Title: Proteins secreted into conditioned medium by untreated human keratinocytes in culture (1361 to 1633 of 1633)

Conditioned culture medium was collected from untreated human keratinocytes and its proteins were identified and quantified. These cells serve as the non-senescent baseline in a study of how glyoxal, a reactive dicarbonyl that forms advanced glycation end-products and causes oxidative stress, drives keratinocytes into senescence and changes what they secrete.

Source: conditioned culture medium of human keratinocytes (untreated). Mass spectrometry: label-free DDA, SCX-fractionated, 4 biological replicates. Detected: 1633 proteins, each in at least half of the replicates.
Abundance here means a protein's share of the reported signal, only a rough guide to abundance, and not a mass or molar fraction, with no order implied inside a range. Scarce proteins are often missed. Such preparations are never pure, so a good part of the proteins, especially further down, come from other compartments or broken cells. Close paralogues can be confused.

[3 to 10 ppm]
Tartrate-resistant acid phosphatase type 5 (ACP5): usual location: lysosome; Beta-centractin (ACTR1B): usual location: cytoplasm and cytoskeleton; Protein argonaute-2 (AGO2): usual location: cytoplasm and p-body; Anosmin-1 (ANOS1): usual location: cell membrane and secreted; AP-1 complex subunit sigma-1A (AP1S1): usual location: Golgi and cytoplasmic vesicle membrane; DNA dC->dU-editing enzyme APOBEC-3C (APOBEC3C): usual location: nucleus and cytoplasm; V-type proton ATPase subunit E 1 (ATP6V1E1): usual location: apical cell membrane and cytoplasmic vesicle; Bridge-like lipid transfer protein family member 1 (BLTP1): usual location: cell membrane and endoplasmic reticulum; Transcription factor BTF3 (BTF3): usual location: cytoplasm and nucleus; Transcription factor BTF3 homolog 4 (BTF3L4); Complement C1r subcomponent-like protein (C1RL): usual location: secreted.
VWFA and cache domain-containing protein 1 (CACHD1): usual location: membrane; Coiled-coil domain-containing protein 80 (CCDC80): usual location: secreted and extracellular space; Cofilin-2 (CFL2): usual location: nucleus and cytoplasm; Charged multivesicular body protein 1a (CHMP1A): usual location: cytoplasm and endosome membrane; Charged multivesicular body protein 1b (CHMP1B): usual location: cytoplasm and cytosol; Charged multivesicular body protein 3 (CHMP3): usual location: cytoplasm and cytosol; Carbohydrate sulfotransferase 15 (CHST15): usual location: Golgi; Cold-inducible RNA-binding protein (CIRBP): usual location: nucleus and nucleoplasm; Collagen alpha-1(VI) chain (COL6A1): usual location: secreted and extracellular space; Carboxypeptidase Q (CPQ): usual location: endoplasmic reticulum and Golgi; Cysteine-rich secretory protein LCCL domain-containing 2 (CRISPLD2): usual location: secreted.
Casein kinase I isoform alpha (CSNK1A1/CSNK1A1L): usual location: cytoplasm and cytoskeleton; Cystathionine gamma-lyase (CTH): usual location: cytoplasm; CTP synthase 1 (CTPS1): usual location: cytoplasm and cytosol; DAZ-associated protein 1 (DAZAP1): usual location: cytoplasm and nucleus; Dynactin subunit 4 (DCTN4): usual location: cytoplasm and cytoskeleton; ATP-dependent RNA helicase DDX19B (DDX19B/DDX19A): usual location: cytoplasm and nucleus; Nucleolar RNA helicase 2 (DDX21): usual location: nucleus and nucleolus; ATP-dependent RNA helicase DHX15 (DHX15): usual location: nucleus and nucleolus; Disks large-associated protein 4 (DLGAP4): usual location: membrane; Dihydrolipoyllysine-residue succinyltransferase component of 2-oxoglutarate dehydrogenase complex, mitochondrial (DLST): usual location: mitochondrion and nucleus; DnaJ homolog subfamily C member 7 (DNAJC7): usual location: cytoplasm and nucleus.
Dipeptidyl peptidase 2 (DPP7): usual location: lysosome and cytoplasmic vesicle; Dual specificity protein phosphatase 3 (DUSP3): usual location: nucleus and cytoplasm; Cytoplasmic dynein 1 light intermediate chain 2 (DYNC1LI2): usual location: cytoplasm and cytoskeleton; Dynein light chain 2, cytoplasmic (DYNLL2): usual location: cytoplasm and cytoskeleton; Ephrin-A5 (EFNA5): usual location: cell membrane and membrane; Translation initiation factor eIF2B subunit alpha (EIF2B1): usual location: cytoplasm and cytosol; Eukaryotic initiation factor 4A-II (EIF4A2); Eukaryotic translation initiation factor 4E (EIF4E): usual location: cytoplasm and p-body; Echinoderm microtubule-associated protein-like 4 (EML4): usual location: cytoplasm and cytoskeleton; EGF domain-specific O-linked N-acetylglucosamine transferase (EOGT): usual location: endoplasmic reticulum; Ephrin type-A receptor 1 (EPHA1): usual location: cell membrane.
ELKS/Rab6-interacting/CAST family member 1 (ERC1): usual location: cytoplasm and cytoskeleton; Persulfide dioxygenase ETHE1, mitochondrial (ETHE1): usual location: cytoplasm and nucleus; RNA-binding protein EWS (EWSR1): usual location: nucleus and cytoplasm; Exostosin-like 2 (EXTL2): usual location: endoplasmic reticulum and secreted; Tumor necrosis factor receptor superfamily member 6 (FAS): usual location: cell membrane and membrane raft; Fibrillin-1 (FBN1): usual location: secreted and extracellular space; Tissue alpha-L-fucosidase (FUCA1): usual location: lysosome; Lysosomal alpha-glucosidase (GAA): usual location: lysosome; Polypeptide N-acetylgalactosaminyltransferase 1 (GALNT1): usual location: Golgi and secreted; Polypeptide N-acetylgalactosaminyltransferase 5 (GALNT5): usual location: Golgi; ATPase GET3 (GET3): usual location: cytoplasm and endoplasmic reticulum.
Glutamine synthetase (GLUL): usual location: cytoplasm and cytosol; Mannose-1-phosphate guanylyltransferase catalytic subunit beta (GMPPB): usual location: cytoplasm; GMP synthase [glutamine-hydrolyzing] (GMPS): usual location: cytoplasm and cytosol; Golgi-associated PDZ and coiled-coil motif-containing protein (GOPC): usual location: cytoplasm and Golgi; Transmembrane glycoprotein NMB (GPNMB): usual location: cell membrane and melanosome membrane; GDH/6PGL endoplasmic bifunctional protein (H6PD): usual location: endoplasmic reticulum; Hydroxyacylglutathione hydrolase, mitochondrial (HAGH): usual location: mitochondrion and cytoplasm; Host cell factor 1 (HCFC1): usual location: cytoplasm and nucleus; Hepatoma-derived growth factor-related protein 3 (HDGFL3): usual location: nucleus; Haloacid dehalogenase-like hydrolase domain-containing protein 2 (HDHD2); HLA class I histocompatibility antigen, alpha chain F (HLA-F): usual location: cell membrane and early endosome membrane.
Porphobilinogen deaminase (HMBS): usual location: cytoplasm and cytosol; Heme oxygenase 2 (HMOX2): usual location: microsome membrane and endoplasmic reticulum; Heterogeneous nuclear ribonucleoprotein M (HNRNPM): usual location: nucleus and nucleolus; Homer protein homolog 3 (HOMER3): usual location: cytoplasm and postsynaptic density; 3-hydroxyacyl-CoA dehydrogenase type-2 (HSD17B10): usual location: mitochondrion; Isoleucine--tRNA ligase, cytoplasmic (IARS1): usual location: cytoplasm and cytosol; Intercellular adhesion molecule 5 (ICAM5): usual location: membrane; Interleukin-1 alpha (IL1A): usual location: nucleus and cytoplasm; Interleukin-36 gamma (IL36G): usual location: cytoplasm and secreted; Immunity-related GTPase family Q protein (IRGQ): usual location: lysosome and cytoplasmic vesicle; Isochorismatase domain-containing protein 1 (ISOC1).
Integrin alpha-V (ITGAV): usual location: cell membrane and cell junction; Kin of IRRE-like protein 1 (KIRREL1): usual location: cell membrane; Kinesin light chain 1 (KLC1): usual location: cell projection and growth cone; Importin subunit alpha-4 (KPNA3): usual location: cytoplasm and nucleus; Keratin, type II cytoskeletal 78 (KRT78); Endoribonuclease LACTB2 (LACTB2): usual location: mitochondrion; Lysosomal acid lipase/cholesteryl ester hydrolase (LIPA): usual location: lysosome; Lipopolysaccharide-responsive and beige-like anchor protein (LRBA): usual location: cell membrane and endoplasmic reticulum; Leucine zipper protein 1 (LUZP1): usual location: cytoplasm and cytoskeleton; Leucine zipper transcription factor-like protein 1 (LZTFL1): usual location: cytoplasm; Core histone macro-H2A.1 (MACROH2A1): usual location: nucleus and chromosome.
Matrilin-2 (MATN2): usual location: secreted; Mitochondrial antiviral-signaling protein (MAVS): usual location: mitochondrion and peroxisome; MTOR-associated protein MEAK7 (MEAK7): usual location: membrane and cytoplasm; Meteorin-like protein (METRNL): usual location: secreted; Alpha-1,3-mannosyl-glycoprotein 2-beta-N-acetylglucosaminyltransferase (MGAT1): usual location: Golgi and cytoplasm; Mitochondrial peptide methionine sulfoxide reductase (MSRA): usual location: mitochondrion and cytoplasm; Exosome RNA helicase MTR4 (MTREX): usual location: nucleus and nucleoplasm; Interferon-induced GTP-binding protein Mx1 (MX1): usual location: cytoplasm and endoplasmic reticulum; N-alpha-acetyltransferase 25, NatB auxiliary subunit (NAA25): usual location: cytoplasm; Neurochondrin (NCDN): usual location: cytoplasm and cytosol; Adaptin ear-binding coat-associated protein 2 (NECAP2): usual location: cytoplasmic vesicle and clathrin-coated vesicle membrane.
Non-POU domain-containing octamer-binding protein (NONO): usual location: nucleus and nucleolus; 5'(3')-deoxyribonucleotidase, cytosolic type (NT5C): usual location: cytoplasm; 5'-nucleotidase domain-containing protein 3 (NT5DC3); Bis(5'-nucleosyl)-tetraphosphatase [asymmetrical] (NUDT2); ADP-ribose pyrophosphatase, mitochondrial (NUDT9): usual location: mitochondrion; Nuclear mitotic apparatus protein 1 (NUMA1): usual location: nucleus and nucleoplasm; Olfactomedin-like protein 3 (OLFML3): usual location: secreted; Protein OS-9 (OS9): usual location: endoplasmic reticulum; Oxysterol-binding protein 1 (OSBP): usual location: cytoplasm and cytosol; Esterase OVCA2 (OVCA2); Serine/threonine-protein kinase OSR1 (OXSR1): usual location: cytoplasm.
Bifunctional 3'-phosphoadenosine 5'-phosphosulfate synthase 1 (PAPSS1); Phosphoenolpyruvate carboxykinase [GTP], mitochondrial (PCK2): usual location: mitochondrion; Programmed cell death protein 10 (PDCD10): usual location: cytoplasm and Golgi; Phosphoribosylformylglycinamidine synthase (PFAS): usual location: cytoplasm; Prefoldin subunit 6 (PFDN6); Profilin-2 (PFN2): usual location: cytoplasm and cytoskeleton; Presequence protease, mitochondrial (PITRM1): usual location: mitochondrion; Plakophilin-3 (PKP3): usual location: nucleus and cell junction; Pyridoxal phosphate homeostasis protein (PLPBP); Serine/threonine-protein phosphatase PP1-beta catalytic subunit (PPP1CB): usual location: cytoplasm and nucleus; Serine/threonine-protein phosphatase 2A catalytic subunit alpha isoform (PPP2CA): usual location: cytoplasm and nucleus.
Serine/threonine-protein phosphatase 2A 56 kDa regulatory subunit delta isoform (PPP2R5D): usual location: cytoplasm and nucleus; Paxillin (PXN): usual location: cytoplasm and cytoskeleton; Apoptosis-associated speck-like protein containing a CARD (PYCARD): usual location: cytoplasm and inflammasome; RNA-binding protein 3 (RBM3): usual location: nucleus and cytoplasm; E3 ubiquitin-protein ligase RBX1 (RBX1): usual location: cytoplasm and nucleus; Receptor expression-enhancing protein 5 (REEP5): usual location: endoplasmic reticulum and sarcoplasmic reticulum membrane; Large ribosomal subunit protein uL22 (RPL17): usual location: cytoplasm; Large ribosomal subunit protein eL20 (RPL18A): usual location: cytoplasm; Large ribosomal subunit protein uL23 (RPL23A): usual location: cytoplasm and nucleus; Large ribosomal subunit protein eL24 (RPL24): usual location: cytoplasm; Ribosomal protein eL42-like (RPL36AL/RPL36A): usual location: cytoplasm.
Large ribosomal subunit protein uL30 (RPL7): usual location: cytoplasm; Small ribosomal subunit protein uS15 (RPS13): usual location: cytoplasm and nucleus; Small ribosomal subunit protein eS26 (RPS26/RPS26P11): usual location: cytoplasm and cytosol; Small ribosomal subunit protein eS7 (RPS7): usual location: cytoplasm and cytoskeleton; SUMO-activating enzyme subunit 1 (SAE1): usual location: nucleus; Sterol carrier protein 2 (SCP2): usual location: peroxisome and cytoplasm; Septin-10 (SEPTIN10): usual location: cytoplasm and cytoskeleton; Alpha-1-antichymotrypsin (SERPINA3): usual location: secreted; Splicing factor 1 (SF1): usual location: nucleus; Adapter SH3BGRL (SH3BGRL): usual location: cytoplasm and cytosol; Zinc transporter ZIP10 (SLC39A10): usual location: cell membrane and apical cell membrane.
Large neutral amino acids transporter small subunit 1 (SLC7A5): usual location: apical cell membrane and cell membrane; U2 small nuclear ribonucleoprotein A' (SNRPA1): usual location: nucleus; Small nuclear ribonucleoprotein G (SNRPG/SNRPGP15): usual location: cytoplasm and cytosol; FACT complex subunit SSRP1 (SSRP1): usual location: nucleus and nucleolus; Suppressor of tumorigenicity 14 protein (ST14): usual location: membrane; Signal transducing adapter molecule 1 (STAM): usual location: cytoplasm and early endosome membrane; Switch-associated protein 70 (SWAP70): usual location: cytoplasm and cell membrane; Transcription elongation factor A protein-like 3 (TCEAL3): usual location: nucleus; Nucleolysin TIAR (TIAL1): usual location: nucleus and cytoplasm; Metalloproteinase inhibitor 2 (TIMP2): usual location: secreted; Tight junction protein 1 (TJP1): usual location: cell membrane and cell junction.
Toll-interacting protein (TOLLIP): usual location: cytoplasm and endosome; Heat shock protein 75 kDa, mitochondrial (TRAP1): usual location: mitochondrion; Tubulin--tyrosine ligase-like protein 12 (TTLL12): usual location: cytoplasm and midbody; Tubulin beta-8 chain (TUBB8): usual location: cytoplasm and cytoskeleton; Thioredoxin reductase 2, mitochondrial (TXNRD2): usual location: mitochondrion; NEDD8-activating enzyme E1 catalytic subunit (UBA3); Ubiquitin-conjugating enzyme E2 G1 (UBE2G1); Ubiquitin-conjugating enzyme E2 variant 2 (UBE2V2); E3 ubiquitin-protein ligase UBR4 (UBR4): usual location: cytoplasm and cytoskeleton; Ubiquitin-fold modifier-conjugating enzyme 1 (UFC1); Ubiquitin recognition factor in ER-associated degradation protein 1 (UFD1): usual location: nucleus and cytoplasm.
Valine--tRNA ligase (VARS1); Vacuolar protein sorting-associated protein 26B (VPS26B): usual location: cytoplasm and membrane; Vacuolar protein sorting-associated protein VTA1 homolog (VTA1): usual location: cytoplasm and endosome membrane; Ribosome biogenesis protein WDR12 (WDR12): usual location: nucleus and nucleolus; WAP four-disulfide core domain protein 5 (WFDC5): usual location: secreted; Y-box-binding protein 3 (YBX3): usual location: cytoplasm and nucleus; YTH domain-containing family protein 2 (YTHDF2): usual location: cytoplasm and cytosol; Zinc finger protein ZPR1 (ZPR1): usual location: nucleus and nucleolus; Zinc finger Ran-binding domain-containing protein 2 (ZRANB2): usual location: nucleus.

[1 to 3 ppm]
Very long-chain specific acyl-CoA dehydrogenase, mitochondrial (ACADVL): usual location: mitochondrion; Acylphosphatase-1 (ACYP1); Aminoacyl tRNA synthase complex-interacting multifunctional protein 2 (AIMP2): usual location: cytoplasm and cytosol; Aldo-keto reductase family 1 member B10 (AKR1B10): usual location: lysosome and secreted; Aldehyde dehydrogenase X, mitochondrial (ALDH1B1): usual location: mitochondrion; AMP deaminase 2 (AMPD2); Annexin A11 (ANXA11): usual location: cytoplasm and melanosome; Sodium/potassium-transporting ATPase subunit beta-3 (ATP1B3): usual location: apical cell membrane and basolateral cell membrane; ATPase inhibitor, mitochondrial (ATP5IF1): usual location: mitochondrion; V-type proton ATPase subunit C 1 (ATP6V1C1): usual location: cytoplasmic vesicle and secretory vesicle; V-type proton ATPase subunit G 1 (ATP6V1G1): usual location: apical cell membrane; Ataxin-10 (ATXN10): usual location: cytoplasm and perinuclear region; Ataxin-2-like protein (ATXN2L): usual location: membrane and cytoplasm; Lactosylceramide 1,3-N-acetyl-beta-D-glucosaminyltransferase (B3GNT5): usual location: Golgi; Beta-1,4-galactosyltransferase 4 (B4GALT4): usual location: Golgi and secreted; Apoptosis regulator BAX (BAX): usual location: mitochondrion and cytoplasm; Cell adhesion molecule 4 (CADM4): usual location: membrane; Caveolae-associated protein 1 (CAVIN1): usual location: membrane and caveola; Cell cycle and apoptosis regulator protein 2 (CCAR2): usual location: nucleus and cytoplasm; Protein canopy homolog 2 (CNPY2): usual location: endoplasmic reticulum.
L-xylulose reductase (DCXR): usual location: membrane; ATP-dependent RNA helicase DDX42 (DDX42): usual location: cytoplasm and nucleus; Deoxyribose-phosphate aldolase (DERA): usual location: cytoplasm and cytoplasmic granule; DnaJ homolog subfamily B member 1 (DNAJB1): usual location: cytoplasm and nucleus; Dynamin-2 (DNM2): usual location: cytoplasm and cytoskeleton; Ethylmalonyl-CoA decarboxylase (ECHDC1): usual location: cytoplasm and cytosol; Proteasome adapter and scaffold protein ECM29 (ECPAS): usual location: endoplasmic reticulum and endosome; ELAV-like protein 1 (ELAVL1): usual location: cytoplasm and nucleus; Protocadherin Fat 2 (FAT2): usual location: cell membrane and cell junction; Protein farnesyltransferase subunit beta (FNTB); Gigaxonin (GAN): usual location: cytoplasm and cytoskeleton; Glycine cleavage system H protein, mitochondrial (GCSH): usual location: mitochondrion; Phospholipid hydroperoxide glutathione peroxidase GPX4 (GPX4): usual location: mitochondrion and cytoplasm; Glyoxylate reductase/hydroxypyruvate reductase (GRHPR); Gasdermin-E (GSDME): usual location: cell membrane and cytoplasm; Glycogen [starch] synthase, muscle (GYS1); KH domain-containing, RNA-binding, signal transduction-associated protein 1 (KHDRBS1): usual location: nucleus and cytoplasm; Kallikrein-6 (KLK6): usual location: secreted and nucleus; Keratin, type II cytoskeletal 1b (KRT77); La-related protein 1 (LARP1): usual location: cytoplasm and cytoplasmic granule.
Epididymis-specific alpha-mannosidase (MAN2B2): usual location: secreted; Microtubule-associated protein 1 light chain 3 beta 2 (MAP1LC3B2/MAP1LC3B/MAP1LC3A): usual location: cytoplasmic vesicle and autophagosome membrane; Cell surface glycoprotein MUC18 (MCAM): usual location: membrane; DNA replication licensing factor MCM6 (MCM6): usual location: nucleus and chromosome; Midkine (MDK): usual location: secreted; Transport and Golgi organization protein 1 homolog (MIA3): usual location: endoplasmic reticulum; MICAL-like protein 1 (MICALL1): usual location: recycling endosome membrane and late endosome membrane; Methylmalonyl-CoA mutase, mitochondrial (MMUT): usual location: mitochondrion and cytoplasm; E3 ubiquitin-protein ligase NEDD4 (NEDD4): usual location: cytoplasm and nucleus; Neurogenic locus notch homolog protein 3 (NOTCH3): usual location: cell membrane and nucleus; Nuclear receptor-binding protein (NRBP1): usual location: cytoplasm and cell cortex; 5'-nucleotidase (NT5E): usual location: cell membrane; Diphosphoinositol polyphosphate phosphohydrolase 2 (NUDT4): usual location: cytoplasm; 5-oxoprolinase (OPLAH): usual location: cytoplasm and cytosol; Polyadenylate-binding protein 2 (PABPN1/BCL2L2): usual location: nucleus and cytoplasm; Pterin-4-alpha-carbinolamine dehydratase (PCBD1): usual location: cytoplasm and nucleus; Proprotein convertase subtilisin/kexin type 6 (PCSK6): usual location: secreted and endoplasmic reticulum; Plexin-A1 (PLXNA1): usual location: cell membrane; Periplakin (PPL): usual location: cell junction and desmosome; Protein phosphatase methylesterase 1 (PPME1).
Calcineurin subunit B type 1 (PPP3R1): usual location: cytoplasm and cytosol; Serine/threonine-protein phosphatase 4 regulatory subunit 1 (PPP4R1); Pseudouridine-5'-phosphatase (PUDP); RNA-binding protein 12 (RBM12): usual location: nucleus; ATP-dependent DNA helicase Q1 (RECQL): usual location: nucleus; Rho-associated protein kinase 1 (ROCK1): usual location: cytoplasm and cytoskeleton; Large ribosomal subunit protein eL34 (RPL34): usual location: cytoplasm and cytosol; Large ribosomal subunit protein eL36 (RPL36): usual location: cytoplasm and cytosol; Large ribosomal subunit protein eL43 (RPL37A): usual location: cytoplasm; Large ribosomal subunit protein eL6 (RPL6): usual location: cytoplasm and cytosol; Large ribosomal subunit protein uL6 (RPL9): usual location: cytoplasm; Small ribosomal subunit protein eS10 (RPS10/RPS10P5): usual location: cytoplasm and nucleus; Small ribosomal subunit protein eS6 (RPS6): usual location: cytoplasm and nucleus; RNA 3'-terminal phosphate cyclase (RTCA): usual location: nucleus and nucleoplasm; Scaffold attachment factor B1 (SAFB): usual location: nucleus; Stromal cell-derived factor 2 (SDF2): usual location: secreted; Selenoprotein F (SELENOF): usual location: endoplasmic reticulum; Serpin A9 (SERPINA9): usual location: secreted and cytoplasm; Endophilin-A2 (SH3GL1): usual location: cytoplasm and early endosome membrane; Superkiller complex protein 8 (SKIC8): usual location: nucleus and cytoplasm.
Solute carrier family 38 member 10 (SLC38A10): usual location: membrane; SREBP regulating gene protein (SPRING1): usual location: Golgi; Serine/arginine-rich splicing factor 6 (SRSF6/SRSF4): usual location: nucleus; Tolloid-like protein 1 (TLL1): usual location: secreted; Tolloid-like protein 2 (TLL2): usual location: secreted; Transportin-2 (TNPO2): usual location: cytoplasm and nucleus; Elongation factor Tu, mitochondrial (TUFM): usual location: mitochondrion; Ubiquitin carboxyl-terminal hydrolase isozyme L5 (UCHL5): usual location: cytoplasm and nucleus; Protein unc-45 homolog A (UNC45A): usual location: cytoplasm and perinuclear region; Guanine nucleotide exchange factor VAV2 (VAV2); von Willebrand factor A domain-containing protein 5A (VWA5A); Serine/threonine-protein kinase WNK1 (WNK1): usual location: cytoplasm and nucleus; Zinc finger protein 706 (ZNF706): usual location: cytoplasm and nucleus.

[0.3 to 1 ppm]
4-aminobutyrate aminotransferase, mitochondrial (ABAT): usual location: mitochondrion; CDK5 regulatory subunit-associated protein 3 (CDK5RAP3): usual location: endoplasmic reticulum and cytoplasm; Serine/threonine-protein kinase Nek9 (NEK9): usual location: cytoplasm and nucleus; Proteasome assembly chaperone 1 (PSMG1): usual location: cytoplasm and endoplasmic reticulum; RalBP1-associated Eps domain-containing protein 1 (REPS1): usual location: membrane and clathrin-coated pit; Transforming acidic coiled-coil-containing protein 2 (TACC2): usual location: cytoplasm and nucleus.